Protein content of posterior presomitic mesoderm from DAPT-entrained mouse embryo tail explants, first sampled phase [1-310 of 7768]

E10.5 mouse embryo tails were cultured on a microfluidic chip and given rhythmic pulses of the Notch-pathway inhibitor DAPT, which blocks gamma-secretase. The pulses lock the segmentation clock to an external rhythm. After entrainment, explants were collected at four phases of one cycle and dissected into regions. This page describes the posterior presomitic mesoderm at the first sampled phase.

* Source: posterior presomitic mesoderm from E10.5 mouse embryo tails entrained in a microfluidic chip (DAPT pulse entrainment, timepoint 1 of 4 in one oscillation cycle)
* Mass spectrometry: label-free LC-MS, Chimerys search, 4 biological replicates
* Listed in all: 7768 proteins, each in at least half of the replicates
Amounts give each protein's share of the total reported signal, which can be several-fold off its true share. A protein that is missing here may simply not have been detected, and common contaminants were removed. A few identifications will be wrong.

1. Histone H4 (Hist2h4) [B2RTM0]; 2.4%
2. Histone H2A (Hist2h2aa1) [B2RWH3]; 1.7%
3. Elongation factor 1-alpha (Eef1a1) [Q3TII3]; 1.7%
4. Heat shock protein HSP 90-beta (Hsp90ab1) [P11499]; 1.3%
5. Enolase 1, alpha non-neuron (EG433182) [Q5FW97]; 1.1%
6. Putative uncharacterized protein (Hspa8) [Q3TRH3]; 1.1%
7. Histone H2B (H2bc14) [B2RTK3]; 1.1%
8. Tubulin beta-5 chain (Tubb5) [P99024]; 1.1%
9. Histone H3.2 (H3c14) [A0A1W2P768]; 1%
10. Pyruvate kinase PKM (Pkm) [P52480]; 0.98%
11. Putative uncharacterized protein (Eef2) [Q3UZ14]; 0.78%
12. Glyceraldehyde-3-phosphate dehydrogenase (Gapdh) [P16858]; 0.76%
13. Tubulin alpha chain (Tuba1c) [Q3TIZ0]; 0.74%
14. Peptidyl-prolyl cis-trans isomerase A (Ppia) [P17742]; 0.74%
15. Nucleoside diphosphate kinase (Gm20390) [E9PZF0]; 0.61%
16. Myosin-9 (Myh9) [Q8VDD5]; 0.57%
17. Heat shock protein 90, alpha (Cytosolic), class A member 1 (Hsp90aa1) [Q80Y52]; 0.49%
18. Phosphoglycerate kinase 1 (Pgk1) [P09411]; 0.48%
19. 60 kDa heat shock protein, mitochondrial (Hspd1) [P63038]; 0.48%
20. Putative uncharacterized protein (Hnrnpa1) [Q3UK83]; 0.47%
21. Endoplasmic reticulum chaperone BiP (Hspa5) [P20029]; 0.47%
22. Putative uncharacterized protein (Actb) [Q3UAA9]; 0.46%
23. Putative uncharacterized protein (Ncl) [Q3TT41]; 0.45%
24. Heterogeneous nuclear ribonucleoproteins A2/B1 (Hnrnpa2b1) [O88569]; 0.43%
25. Histone cluster 1, H1c (H1f2) [Q5SZA3]; 0.42%
26. DEAD (Asp-Glu-Ala-Asp) box polypeptide 17, isoform CRA_a (Ddx17) [Q3U741]; 0.42%
27. Putative uncharacterized protein (Hsp90b1) [Q3UBU0]; 0.41%
28. Nucleophosmin (Npm1) [Q5SQB7]; 0.41%
29. Putative uncharacterized protein (Hnrnpk) [Q3TL71]; 0.41%
30. L-lactate dehydrogenase (Ldha) [Q3TCI7]; 0.41%
31. Protein disulfide-isomerase A3 (Pdia3) [P27773]; 0.39%
32. Putative uncharacterized protein (Hnrnpa3) [Q3UZG3]; 0.37%
33. Putative uncharacterized protein (Ywhae) [Q5SS40]; 0.37%
34. Transitional endoplasmic reticulum ATPase (Vcp) [Q01853]; 0.36%
35. Putative uncharacterized protein (Ddx5) [Q3V0Z8]; 0.36%
36. Putative uncharacterized protein (Hnrnpm) [Q3TW40]; 0.36%
37. Peroxiredoxin-1 (Prdx1) [P35700]; 0.36%
38. Putative uncharacterized protein (Hnrnpu) [Q8C290]; 0.35%
39. DnaJ homolog subfamily C member 10 (Dnajc10) [Q9DC23]; 0.35%
40. Triosephosphate isomerase (Tpi1) [P17751]; 0.33%
41. Small ribosomal subunit protein eS1 (Rps3a) [P97351]; 0.32%
42. Ubiquitin-ribosomal protein eS31 fusion protein (Rps27a) [Q642L7]; 0.32%
43. Eukaryotic initiation factor 4A-I (Eif4a1) [P60843]; 0.32%
44. Filamin, alpha (Flna) [B7FAU9]; 0.32%
45. Putative uncharacterized protein (Ptma) [Q3U6E4]; 0.31%
46. Transketolase (Tkt) [P40142]; 0.31%
47. Fructose-bisphosphate aldolase (Aldoa) [A6ZI44]; 0.31%
48. ATP synthase F(1) complex subunit alpha, mitochondrial (Atp5f1a) [Q03265]; 0.28%
49. Lamin-B1 (Lmnb1) [P14733]; 0.27%
50. 14-3-3 protein zeta/delta (Ywhaz) [P63101]; 0.27%
51. Putative uncharacterized protein (Fn1) [Q3UH17]; 0.27%
52. Splicing factor, proline- and glutamine-rich (Sfpq) [Q8VIJ6]; 0.27%
53. Large ribosomal subunit protein uL3 (Rpl3) [P27659]; 0.25%
54. Fatty acid synthase (Fasn) [P19096]; 0.25%
55. ATP synthase F(1) complex catalytic subunit beta, mitochondrial (Atp5f1b) [P56480]; 0.24%
56. Putative uncharacterized protein (Vim) [Q3TFD9]; 0.24%
57. Putative uncharacterized protein (Ddx3x) [Q3TQX5]; 0.24%
58. Phosphoglycerate mutase (Pgam1) [Q3U7Z6]; 0.23%
59. 40S ribosomal protein S8 (Rps8) [Q497E9]; 0.23%
60. 40S ribosomal protein S4 (Rps4x) [Q545X8]; 0.23%
61. Protein disulfide-isomerase (P4hb) [Q3TIM0]; 0.23%
62. Putative uncharacterized protein (Rps3) [Q5YLW3]; 0.23%
63. Putative uncharacterized protein (Rps11) [Q9DB79]; 0.23%
64. Putative uncharacterized protein (Nono) [Q3TF40]; 0.23%
65. Putative uncharacterized protein (Tsc2) [Q3UHB2]; 0.22%
66. Serpin H1 (Serpinh1) [P19324]; 0.22%
67. Large ribosomal subunit protein uL2 (Rpl8) [P62918]; 0.22%
68. Rpl7a protein (Rpl7a) [Q80UT7]; 0.22%
69. Nuclear autoantigenic sperm protein (Nasp) [B1AU75]; 0.22%
70. Large ribosomal subunit protein uL4 (Rpl4) [Q9D8E6]; 0.22%
71. Elongation factor 1-gamma (Eef1g) [Q9D8N0]; 0.21%
72. T-complex protein 1 subunit delta (Cct4) [P80315]; 0.21%
73. Calreticulin (Calr) [P14211]; 0.21%
74. Small ribosomal subunit protein RACK1 (Rack1) [P68040]; 0.2%
75. T-complex protein 1 subunit gamma (Cct3) [E9Q133]; 0.2%
76. 10 kDa heat shock protein, mitochondrial (Hspe1) [Q64433]; 0.19%
77. Peptidyl-prolyl cis-trans isomerase FKBP4 (Fkbp4) [P30416]; 0.19%
78. High mobility group protein B2 (Hmgb2) [P30681]; 0.18%
79. Protein unc-45 homolog A (Unc45a) [Q99KD5]; 0.18%
80. Actinin alpha 4 (Actn4) [Q3ULT2]; 0.18%
81. Laminin receptor (Rpsa) [B2CY77]; 0.18%
82. Stress-induced-phosphoprotein 1 (Stip1) [Q60864]; 0.18%
83. Insulin-like growth factor 2 mRNA-binding protein 1 (Igf2bp1) [O88477]; 0.18%
84. Chaperonin subunit 2 (Beta), isoform CRA_a (Cct2) [Q542X7]; 0.18%
85. Large ribosomal subunit protein eL13 (Rpl13) [P47963]; 0.17%
86. MKIAA0034 protein (mKIAA0034) [Q80U89]; 0.17%
87. Transcription intermediary factor 1-beta (Trim28) [Q62318]; 0.17%
88. Large ribosomal subunit protein eL6 (Rpl6) [P47911]; 0.17%
89. Cytoplasmic dynein 1 heavy chain 1 (Dync1h1) [Q9JHU4]; 0.17%
90. MKIAA0002 protein (Cct8) [Q6A0F1]; 0.17%
91. T-complex protein 1 subunit alpha (Tcp1) [P11983]; 0.17%
92. Uncharacterized protein (Q3THJ6); 0.16%
93. Heterogeneous nuclear ribonucleoprotein H (Hnrnph1) [Q8C2Q7]; 0.16%
94. Presequence protease, mitochondrial (Pitrm1) [Q8K411]; 0.16%
95. 40S ribosomal protein S12 (Rps12) [F7AEH4]; 0.16%
96. Putative uncharacterized protein (Cct6a) [Q3TI62]; 0.16%
97. Putative uncharacterized protein (Trap1) [Q3TK29]; 0.16%
98. Peroxiredoxin-2 (Prdx2) [Q61171]; 0.16%
99. Fascin (Fscn1) [Q61553]; 0.16%
100. Dihydropyrimidinase-related protein 2 (Dpysl2) [O08553]; 0.16%
101. Malate dehydrogenase, mitochondrial (Mdh2) [P08249]; 0.16%
102. Proliferating cell nuclear antigen (Pcna) [P17918]; 0.16%
103. Putative uncharacterized protein (Rps2) [Q3TL20]; 0.16%
104. Stress-70 protein, mitochondrial (Hspa9) [P38647]; 0.15%
105. Putative uncharacterized protein (Rps7) [Q4FZE6]; 0.15%
106. Cofilin-1 (Cfl1) [F8WGL3]; 0.15%
107. 60S acidic ribosomal protein P0 (Rplp0) [Q5M8R8]; 0.15%
108. Putative uncharacterized protein (Tpm1) [Q8BSH3]; 0.15%
109. Putative uncharacterized protein (Rpl14) [Q9CWK0]; 0.15%
110. T-complex protein 1 subunit epsilon (Cct5) [P80316]; 0.15%
111. MKIAA4025 protein (Hspa4) [Q571M2]; 0.15%
112. Rps19 protein (Rps19) [Q5M9P3]; 0.15%
113. Uncharacterized protein (Uba1) [A0A1S6GWH5]; 0.14%
114. Eukaryotic translation initiation factor 3 subunit A (Eif3a) [P23116]; 0.14%
115. Putative uncharacterized protein (Rpl5) [Q3TKR5]; 0.14%
116. GTP-binding nuclear protein Ran (Ran) [P62827]; 0.14%
117. Uncharacterized protein (Ddx39b) [A0A1S6GWH2]; 0.14%
118. ATP-dependent RNA helicase A (Dhx9) [A0A087WPL5]; 0.14%
119. SERPINE1 mRNA-binding protein 1 (Serbp1) [Q9CY58]; 0.14%
120. ADP/ATP translocase 1 (Slc25a4) [P48962]; 0.14%
121. Putative uncharacterized protein (Rpl7) [Q3UBI6]; 0.14%
122. Protein disulfide-isomerase A4 (Pdia4) [A0A0R4J0Z1]; 0.14%
123. Small ribosomal subunit protein uS10 (Rps20) [Q5BLK2]; 0.14%
124. Small ribosomal subunit protein uS9 (Rps16) [P14131]; 0.13%
125. Polyadenylate-binding protein 1 (Pabpc1) [P29341]; 0.13%
126. Profilin-1 (Pfn1) [P62962]; 0.13%
127. Muscleblind-like protein 1 (Mbnl1) [A0A0A6YVV8]; 0.13%
128. Heterogeneous nuclear ribonucleoprotein L (Hnrnpl) [G5E924]; 0.13%
129. Ptms protein (Ptms) [Q66JR8]; 0.13%
130. Small ribosomal subunit protein uS4 (Rps9) [Q6ZWN5]; 0.13%
131. Myosin-10 (Myh10) [Q3UH59]; 0.13%
132. Ribosomal protein S14 (rps14) [O70569]; 0.13%
133. Insulin-like growth factor-binding protein 3 (Igfbp3) [P47878]; 0.13%
134. Putative uncharacterized protein (Hnrnpc) [Q3U6P5]; 0.12%
135. Heterogeneous nuclear ribonucleoprotein A/B (Hnrnpab) [Q99020]; 0.12%
136. High mobility group box 1 (Hmgb1) [Q497Z6]; 0.12%
137. Putative uncharacterized protein (Cct7) [Q3THH8]; 0.12%
138. Aspartate aminotransferase, mitochondrial (Got2) [P05202]; 0.12%
139. MCG121979, isoform CRA_c (Matr3) [Q6ZQ61]; 0.12%
140. Large ribosomal subunit protein uL24 (Rpl26) [P61255]; 0.12%
141. Serine/threonine-protein phosphatase (Ppp3cb) [G3X8U7]; 0.12%
142. Adenosylhomocysteinase (Ahcy) [Q3TF14]; 0.12%
143. Gem-associated protein 5 (Gemin5) [E9PUU4]; 0.12%
144. Large ribosomal subunit protein eL32 (Rpl32) [P62911]; 0.12%
145. Long-chain fatty acid transport protein 3 (Slc27a3) [G3X8Y7]; 0.12%
146. Proliferation-associated 2G4 (Pa2g4) [Q3TGU7]; 0.11%
147. Putative uncharacterized protein (Eftud2) [Q3TMY8]; 0.11%
148. 60S ribosomal protein L27 (Rpl27) [Q5BLJ9]; 0.11%
149. Rab GDP dissociation inhibitor (Gdi2) [Q3UPA3]; 0.11%
150. RNA binding motif protein, X-linked-like-1 (Rbmxl1) [Q91VM5]; 0.11%
151. DNA replication licensing factor MCM3 (Mcm3) [P25206]; 0.11%
152. Large ribosomal subunit protein eL20 (Rpl18a) [P62717]; 0.11%
153. Heterogeneous nuclear ribonucleoprotein F (Hnrnpf) [Q9Z2X1]; 0.11%
154. Inactive tyrosine-protein kinase 7 (Ptk7) [Q8BKG3]; 0.11%
155. Superoxide dismutase [Cu-Zn] (Sod1) [P08228]; 0.11%
156. MCG18564, isoform CRA_a (Rpl12) [Q5BLK0]; 0.11%
157. DNA helicase (Mcm6) [Q542I2]; 0.11%
158. Large ribosomal subunit protein eL34 (Rpl34) [Q9D1R9]; 0.11%
159. Large ribosomal subunit protein eL30 (Rpl30) [Q58DZ3]; 0.11%
160. Small ribosomal subunit protein uS15 (Rps13) [P62301]; 0.11%
161. Poly(rC)-binding protein 1 (Pcbp1) [P60335]; 0.11%
162. Small ribosomal subunit protein uS13 (Rps18-ps6) [F6YVP7]; 0.11%
163. Large ribosomal subunit protein uL22 (Rpl17) [Q9CPR4]; 0.11%
164. Bifunctional glutamate/proline--tRNA ligase (Eprs1) [Q8CGC7]; 0.11%
165. Large ribosomal subunit protein eL28 (Rpl28) [Q5M9J8]; 0.1%
166. Putative uncharacterized protein (Tpm3) [Q58E70]; 0.1%
167. Macrophage migration inhibitory factor (Mif) [P34884]; 0.1%
168. 14-3-3 protein theta (Ywhaq) [F6VW30]; 0.1%
169. Putative uncharacterized protein (Rpl24) [Q3UW40]; 0.1%
170. Syntaxin-binding protein 4 (Stxbp4) [Q9WV89]; 0.1%
171. DNA helicase (Mcm2) [Q3UJN1]; 0.1%
172. Uncharacterized protein (Rpl23a-ps3) [A0A140T8M7]; 0.099%
173. Putative uncharacterized protein (Rps17) [Q8BT90]; 0.099%
174. Large ribosomal subunit protein eL29 (Rpl29) [P47915]; 0.098%
175. Elongation factor 1-delta (Eef1d) [A0A0R4J1E2]; 0.097%
176. Keratin, type I cytoskeletal 19 (Krt19) [P19001]; 0.097%
177. Small ribosomal subunit protein uS8 (Rps15a) [P62245]; 0.096%
178. Protein SET (Set) [Q9EQU5]; 0.096%
179. Putative uncharacterized protein (Pdia6) [Q3TJL8]; 0.096%
180. Myosin light polypeptide 6 (Myl6) [Q60605]; 0.096%
181. Histone H1.5 (H1-5) [P43276]; 0.096%
182. Filamin-B (Flnb) [Q80X90]; 0.095%
183. ATP-citrate synthase (Acly) [Q91V92]; 0.092%
184. Serine/threonine-protein phosphatase 2A 65 kDa regulatory subunit A alpha isoform (Ppp2r1a) [Q76MZ3]; 0.092%
185. Small ribosomal subunit protein uS7 (Rps5) [P97461]; 0.092%
186. Large ribosomal subunit protein P2 (Rplp2) [P99027]; 0.092%
187. Proteasome subunit alpha type-1 (Psma1) [Q9R1P4]; 0.092%
188. Inosine-5'-monophosphate dehydrogenase 2 (Impdh2) [P24547]; 0.092%
189. Beta-enolase (Eno3) [P21550]; 0.091%
190. Protein RCC2 (Rcc2) [Q8BK67]; 0.09%
191. Moesin (Msn) [P26041]; 0.09%
192. Large ribosomal subunit protein uL14 (Rpl23) [P62830]; 0.089%
193. Alpha glucosidase 2 alpha neutral subunit (Ganab) [A1A4T2]; 0.089%
194. U5 small nuclear ribonucleoprotein 200 kDa helicase (Snrnp200) [Q6P4T2]; 0.089%
195. Large ribosomal subunit protein uL1 (Rpl10a) [P53026]; 0.089%
196. Protein arginine N-methyltransferase 1 (Prmt1) [Q9JIF0]; 0.089%
197. Small ribosomal subunit protein eS27 (Rps27) [Q6ZWU9]; 0.089%
198. Histone-binding protein RBBP7 (Rbbp7) [Q60973]; 0.089%
199. Serine/arginine-rich-splicing factor 1 (Srsf1) [H7BX95]; 0.088%
200. Importin subunit beta-1 (Kpnb1) [P70168]; 0.086%
201. Acidic leucine-rich nuclear phosphoprotein 32 family member A (Anp32a) [O35381]; 0.086%
202. DNA damage-binding protein 1 (Ddb1) [Q3U1J4]; 0.085%
203. DNA helicase (Mcm7) [Q3UDI8]; 0.084%
204. TAR DNA-binding protein 43 (Tardbp) [Q921F2]; 0.084%
205. Nucleoprotein TPR (Tpr) [F6ZDS4]; 0.084%
206. Ezrin (Ezr) [Q4KML7]; 0.084%
207. Valyl-tRNA synthetase 2, isoform CRA_b (Vars) [Q790I0]; 0.084%
208. Alpha-actinin-1 (Actn1) [Q7TPR4]; 0.083%
209. Small ribosomal subunit protein eS10 (Rps10) [Q5M9K7]; 0.083%
210. MCG10266, isoform CRA_a (Rpl9) [Q5EBQ6]; 0.083%
211. Spectrin alpha chain, non-erythrocytic 1 (Sptan1) [P16546]; 0.082%
212. MCG132477, isoform CRA_a (Rpl18) [Q58EW0]; 0.082%
213. Glucose-6-phosphate isomerase (Gpi) [P06745]; 0.082%
214. DNA helicase (Mcm4) [Q542F4]; 0.082%
215. Chromodomain-helicase-DNA-binding protein 4 (Chd4) [E9QAS4]; 0.08%
216. Heat shock protein 105 kDa (Hsph1) [Q61699]; 0.08%
217. Uveal autoantigen with coiled-coil domains and ankyrin repeats (Uaca) [A0A0R4J0S7]; 0.08%
218. Hypoxia up-regulated protein 1 (Hyou1) [Q9JKR6]; 0.08%
219. Serine hydroxymethyltransferase, mitochondrial (Shmt2) [Q9CZN7]; 0.08%
220. Isocitrate dehydrogenase [NADP], mitochondrial (Idh2) [P54071]; 0.079%
221. Prohibitin 2 (Phb2) [Q3V235]; 0.079%
222. Double-stranded RNA-binding protein Staufen homolog 2 (Stau2) [Q8CJ67]; 0.078%
223. Lupus La protein homolog (Ssb) [P32067]; 0.078%
224. Heterogeneous nuclear ribonucleoprotein Q (Hnrnpr) [Q3U8W9]; 0.078%
225. 40S ribosomal protein S6 (Rps6) [Q5BLK1]; 0.077%
226. Prohibitin 1 (Phb1) [P67778]; 0.077%
227. Bifunctional purine biosynthesis protein ATIC (Atic) [Q9CWJ9]; 0.077%
228. Putative uncharacterized protein (Snd1) [Q3TW51]; 0.077%
229. Large ribosomal subunit protein uL29 (Rpl35) [Q6ZWV7]; 0.076%
230. Large ribosomal subunit protein eL33 (Rpl35a) [Q6ZWX1]; 0.076%
231. Peptidyl-prolyl cis-trans isomerase (Ppib) [Q9DCY1]; 0.076%
232. Putative uncharacterized protein (Rps23) [Q9CZI5]; 0.076%
233. Elongation factor Tu, mitochondrial (Tufm) [Q8BFR5]; 0.076%
234. DNA topoisomerase 1 (Top1) [Q04750]; 0.075%
235. Nucleolar RNA helicase 2 (Ddx21) [Q9JIK5]; 0.075%
236. Histone H1.1 (H1-1) [P43275]; 0.075%
237. Importin-5 (Ipo5) [Q8BKC5]; 0.075%
238. E3 ubiquitin-protein ligase (Nedd4) [B2RSC8]; 0.074%
239. Putative uncharacterized protein (Dhx15) [Q3TFE5]; 0.074%
240. Proteasome subunit alpha type-6 (Psma6) [Q9QUM9]; 0.073%
241. Far upstream element-binding protein 2 (Khsrp) [Q3U0V1]; 0.073%
242. Calnexin, isoform CRA_a (Canx) [Q5SUC3]; 0.072%
243. DNA replication licensing factor MCM5 (Mcm5) [P49718]; 0.072%
244. Cullin-associated NEDD8-dissociated protein 1 (Cand1) [Q6ZQ38]; 0.071%
245. Small nuclear ribonucleoprotein-associated protein B (Snrpb) [P27048]; 0.071%
246. Serine/arginine-rich splicing factor 3 (Srsf3) [P84104]; 0.071%
247. Aspartate--tRNA ligase, cytoplasmic (Dars) [Q3TF87]; 0.071%
248. MYB binding protein (P160) 1a, isoform CRA_b (Mybbp1a) [Q3U2W2]; 0.071%
249. C-1-tetrahydrofolate synthase, cytoplasmic (Mthfd1) [Q922D8]; 0.071%
250. Non-selective voltage-gated ion channel VDAC1 (Vdac1) [Q60932]; 0.07%
251. Heterogeneous nuclear ribonucleoprotein D, isoform CRA_a (Hnrnpd) [G3X9W0]; 0.07%
252. Ran-specific GTPase-activating protein (Ranbp1) [P34022]; 0.07%
253. Nuclear mitotic apparatus protein 1 (Numa1) [E9Q7G0]; 0.069%
254. Leucine-rich PPR motif-containing protein, mitochondrial (Lrpprc) [Q6PB66]; 0.069%
255. Eukaryotic translation initiation factor 3 subunit B (Eif3b) [Q8CIJ3]; 0.069%
256. Polypyrimidine tract binding protein 1 (Ptbp1) [Q5RJV5]; 0.068%
257. Multifunctional protein CAD (Cad) [B2RQC6]; 0.068%
258. Proliferation marker protein Ki-67 (Mki67) [E9PVX6]; 0.068%
259. SWI/SNF-related matrix-associated actin-dependent regulator of chromatin subfamily A member 5 (Smarca5) [Q91ZW3]; 0.068%
260. Pre-mRNA-processing-splicing factor 8 (Prpf8) [Q99PV0]; 0.068%
261. Rho GDP-dissociation inhibitor 1 (Arhgdia) [Q99PT1]; 0.067%
262. Structural maintenance of chromosomes protein 1A (Smc1a) [Q9CU62]; 0.067%
263. Nucleosome assembly protein 1-like 1 (Nap1l1) [E9PW66]; 0.067%
264. Serine/arginine-rich splicing factor 2 (Srsf2) [Q62093]; 0.067%
265. Malate dehydrogenase, cytoplasmic (Mdh1) [P14152]; 0.066%
266. Thioredoxin (Txn) [P10639]; 0.066%
267. 14-3-3 protein beta/alpha (Ywhab) [Q9CQV8]; 0.066%
268. Erythrocyte protein band 4.1-like 2 (Epb41l2) [B6ZHD0]; 0.066%
269. Poly [ADP-ribose] polymerase (Parp1) [Q921K2]; 0.066%
270. PC4 and SFRS1-interacting protein (Psip1) [Q99JF8]; 0.065%
271. Myosin, light chain 12A, regulatory, non-sarcomeric (Myl12a) [Q6ZWQ9]; 0.065%
272. Elongation factor 1-beta (Eef1b) [O70251]; 0.065%
273. Serine/arginine repetitive matrix protein 2 (Srrm2) [Q8BTI8]; 0.065%
274. Far upstream element-binding protein 1 (Fubp1) [A0A0G2JGW9]; 0.065%
275. Eukaryotic translation initiation factor 2, subunit 3, structural gene X-linked (Eif2s3x) [Q3TML6]; 0.065%
276. 60S ribosomal protein L36 (Rpl36-ps3) [A0A140T8K6]; 0.064%
277. Serine/threonine-protein phosphatase PP1-alpha catalytic subunit (Ppp1ca) [P62137]; 0.064%
278. Ornithine aminotransferase, isoform CRA_b (Oat) [Q3TG75]; 0.064%
279. SWI/SNF complex subunit SMARCC1 (Smarcc1) [P97496]; 0.064%
280. Keratin, type II cytoskeletal 8 (Krt8) [P11679]; 0.064%
281. RuvB-like helicase (Ruvbl2) [Q3UXP2]; 0.064%
282. Eukaryotic translation initiation factor 2 subunit 1 (Eif2s1) [Q6ZWX6]; 0.063%
283. Aldo-keto reductase family 1 member B1 (Akr1b1) [P45376]; 0.063%
284. E3 SUMO-protein ligase RanBP2 (Ranbp2) [Q9ERU9]; 0.063%
285. Putative uncharacterized protein (St13) [Q3U8D2]; 0.062%
286. Insulin-like growth factor 2 mRNA-binding protein 3 (Igf2bp3) [Q9CPN8]; 0.062%
287. Ribosomal protein L15 (Gm10020) [E9QAZ2]; 0.062%
288. Polyadenylate-binding protein (Pabpc4) [Q6PHQ9]; 0.062%
289. Tropomyosin alpha-4 chain (Tpm4) [Q6IRU2]; 0.062%
290. Versican core protein (Vcan) [E9PYH0]; 0.061%
291. Bifunctional phosphoribosylaminoimidazole carboxylase/phosphoribosylaminoimidazole succinocarboxamide synthetase (Paics) [Q9DCL9]; 0.061%
292. Succinate dehydrogenase [ubiquinone] flavoprotein subunit, mitochondrial (Sdha) [Q8K2B3]; 0.061%
293. Small ribosomal subunit protein eS21 (Rps21) [Q9CQR2]; 0.061%
294. Putative uncharacterized protein (Dnmt1) [Q3UHZ3]; 0.061%
295. Nascent polypeptide-associated complex subunit alpha, muscle-specific form (Naca) [P70670]; 0.061%
296. DNA topoisomerase 2-beta (Top2b) [Q64511]; 0.061%
297. Voltage-dependent anion-selective channel protein 2 (Vdac2) [G3UX26]; 0.06%
298. MCG112980, isoform CRA_a (Rpl37a) [Q4VAF2]; 0.06%
299. Peptidyl-prolyl cis-trans isomerase FKBP3 (Fkbp3) [Q62446]; 0.059%
300. Trifunctional purine biosynthetic protein adenosine-3 (Gart) [Q64737]; 0.059%
301. Citrate synthase, mitochondrial (Cs) [Q9CZU6]; 0.059%
302. Transaldolase (Taldo1) [A0A1B0GR11]; 0.059%
303. Stathmin (Stmn1) [Q545B6]; 0.059%
304. Suppressor of Ty 16 (Supt16) [G3X956]; 0.058%
305. MCG126194, isoform CRA_a (Rpl31) [Q5M9K9]; 0.057%
306. Arginine-hydroxylase NDUFAF5, mitochondrial (Ndufaf5) [A2APY7]; 0.057%
307. Insulin-like growth factor 2 receptor (Igf2r) [B7ZWC4]; 0.057%
308. Small nuclear ribonucleoprotein Sm D3 (Snrpd3) [P62320]; 0.057%
309. Nuclear migration protein nudC (Nudc) [O35685]; 0.057%
310. Ribosomal protein L19 (Rpl19) [Q5I0T8]; 0.056%

The most abundant proteins are histones, chaperones, elongation factors and glycolytic enzymes, as expected for proliferating embryonic mesoderm. Albumin is also detected near the top, probably from plasma in the tissue or from the culture.